# rps3 (Small ribosomal subunit protein uS3c) in Arabidopsis thaliana

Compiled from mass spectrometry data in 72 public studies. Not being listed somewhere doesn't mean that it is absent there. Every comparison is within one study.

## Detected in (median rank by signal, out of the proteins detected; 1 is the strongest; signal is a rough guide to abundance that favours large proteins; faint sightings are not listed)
  seedling (Arabidopsis thaliana with Actinacidiphila bryophytorum) | #180 of 2400 (1 study)
  seedling (Arabidopsis thaliana with Actinacidiphila cocklensis) | #190 of 2400 (1 study)
  shoot | #280 of 4400 (5 studies, 140 to 3100)
  leaf | #240 of 2500 (15 studies, middle half 170 to 420)
  rosette | #250 of 2500 (5 studies, 140 to 460)
  seedling | #350 of 3800 (19 studies, middle half 170 to 550)
  whole plant | #420 of 4600 (5 studies, 180 to 850)
  leaf epidermis (Arabidopsis thaliana with Fusarium graminearum) | #630 of 3600 (1 study)
  leaf epidermis | #670 of 3700 (1 study)
  root | #1500 of 6600 (5 studies, 950 to 2700)
  dry seed | #1200 of 2800 (1 study)
  mature pollen | #1500 of 3700 (1 study)
  seed | #2200 of 7800 (1 study)
  cultured cells | #2000 of 3500 (3 studies, 1600 to 2900)
  cell suspension culture | #2600 of 4800 (1 study)

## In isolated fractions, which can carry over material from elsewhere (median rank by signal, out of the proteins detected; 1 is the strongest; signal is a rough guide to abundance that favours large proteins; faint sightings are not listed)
  thylakoid, stroma lamellae | #46 of 410 (1 study)
  thylakoid, grana | #47 of 240 (1 study)
  leaf nuclei, nuclear extract | #130 of 1600 (1 study)
  chloroplasts | #230 of 3700 (1 study)
  leaf, membranes | #170 of 2000 (2 studies, 90 to 250)
  leaf, chloroplasts | #140 of 1400 (1 study)
  leaf, thylakoid membranes | #140 of 1100 (3 studies, 130 to 190)
  inflorescence, nuclei-enriched extract | #250 of 3200 (1 study)
  leaf, cell wall | #280 of 2300 (1 study)
  cotyledon, soluble fraction | #260 of 1800 (1 study)
  leaf, ammonium sulfate fraction | #230 of 1300 (1 study)
  seed, monosomes | #520 of 6300 (1 study)
  cultured cells, clathrin-coated vesicles | #450 of 3400 (1 study)
  shoot, thylakoids | #410 of 2600 (1 study)
  seed, polysomes | #1200 of 5300 (1 study)
  cell suspension culture, soluble fraction | #1800 of 6000 (1 study)

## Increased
  seeds of Arabidopsis thaliana accession Col-0 | imbibed (48 h) vs after-ripened seeds, monosomal fraction | 3.5x (n=3)
  seeds of Arabidopsis thaliana accession Col-0 | imbibed (48 h) vs freshly harvested seeds, polysomal fraction | 4.9x (n=3)
  seedlings of Arabidopsis thaliana Col-0 | clpc1 mutant vs wild type | 1.8x (n=3)
  whole seedlings of Arabidopsis thaliana Col-0 grown 3 days in the dark | 24 h white light vs 0 h (etiolated) | 3.2x (n=3)
  whole seedlings of Arabidopsis thaliana Col-0 grown 3 days in the dark | 48 h white light vs 0 h (etiolated) | 3.7x (n=3)
  whole seedlings of Arabidopsis thaliana Col-0 grown 3 days in the dark | 72 h white light vs 0 h (etiolated) | 4.4x (n=3)
  whole seedlings of Arabidopsis thaliana Col-0 grown 3 days in the dark | 96 h white light vs 0 h (etiolated) | 4.2x (n=3)
  Arabidopsis thaliana cell suspension cultures | light-grown vs dark-grown | 2.1x (n=4)

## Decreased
  rosette leaves of hydroponically grown Arabidopsis thaliana Col-0 plants | simultaneous copper and iron deficiency vs control | 2.4x (n=4)
  seeds of Arabidopsis thaliana accession Cvi-0 vs seeds of Arabidopsis thaliana accession Col-0 | Cvi-0 vs Col-0, imbibed seeds, monosomal fraction | 16x (n=3)
  seeds of Arabidopsis thaliana accession Cvi-0 vs seeds of Arabidopsis thaliana accession Col-0 | Cvi-0 vs Col-0, imbibed seeds, polysomal fraction | 4.9x (n=3)
  3-day-old Arabidopsis thaliana seedlings | bpg2-2 mutant vs wild type | 2.9x (n=3)
  3-day-old Arabidopsis thaliana seedlings | heterozygous uS10c deletion vs wild type | 1.8x (n=3)
  3-day-old Arabidopsis thaliana seedlings | bpg2 mutant with heterozygous uS10c deletion vs wild type | 6.7x (n=3)
  seedlings of Arabidopsis thaliana Col-0 | 150 mM NaCl for 2 days vs untreated, in Col-0 | 2.2x (n=3)
  6-day-old Arabidopsis thaliana Col-0 seedlings | lincomycin vs untreated, in Col-0 | 1600x (n=3)
  6-day-old Arabidopsis thaliana gun1-102 mutant seedlings | lincomycin vs untreated, in gun1-102 mutant | 1800x (n=3)
  whole Arabidopsis thaliana plants | var1-1 mutant vs wild type, under cold stress at 12 °C | 2.8x (n=3)
  Arabidopsis thaliana plants | nitrogen starvation vs control with nitrogen, in atg5 knockout | 1.7x (n=4)
  Arabidopsis thaliana plants | nitrogen starvation vs control with nitrogen, in atg7 knockout | 1.5x (n=4)
  Arabidopsis thaliana plants | nitrogen starvation vs control with nitrogen, in atg8 nine-gene mutant | 2.1x (n=4)

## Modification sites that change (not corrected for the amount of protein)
  S112 phosphorylation (Q95749): Arabidopsis thaliana suspension cell cultures | phosphite vs phosphate-starved | 6.6x higher (n=3)
  S113 phosphorylation (Q95749): Arabidopsis thaliana suspension cell cultures | phosphite vs phosphate-starved | 6.6x higher (n=3)